== Plekhg4 Pleckstrin homology domain containing, family G (with RhoGef domain) member 4, Mus musculus ==

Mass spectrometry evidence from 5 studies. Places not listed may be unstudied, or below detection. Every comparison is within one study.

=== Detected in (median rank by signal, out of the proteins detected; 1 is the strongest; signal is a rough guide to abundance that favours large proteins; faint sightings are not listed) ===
  testis [no. 2000 of 7200 (3 studies, 1600 to 4800)]
  AML cells [no. 2400 of 5600 (1 study)]
  spermatogonia [no. 3000 of 4600 (1 study)]

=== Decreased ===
  Stra8-Cre Rnu11 (U11 snRNA) knockout vs control — testes of postnatal day 14 mice — 1.9x (n=3)